Title: ABCB11 – ABC transporter B family member 11 in Arabidopsis thaliana [Q9FWX7]

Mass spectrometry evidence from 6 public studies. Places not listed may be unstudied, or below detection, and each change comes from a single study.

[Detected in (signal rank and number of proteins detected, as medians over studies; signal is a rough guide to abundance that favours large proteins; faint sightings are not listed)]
root — no. 2100 of 7600 (3 studies, 1200 to 2800)

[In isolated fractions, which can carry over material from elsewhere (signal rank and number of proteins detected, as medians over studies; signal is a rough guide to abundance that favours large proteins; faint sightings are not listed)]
root, plasma membrane — no. 370 of 4800 (1 study)
cultured cells, clathrin-coated vesicles — no. 990 of 3400 (1 study)

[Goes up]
nitrogen starvation vs control with nitrogen, in atg5 knockout [Arabidopsis thaliana plants]: 1.5x (n=4)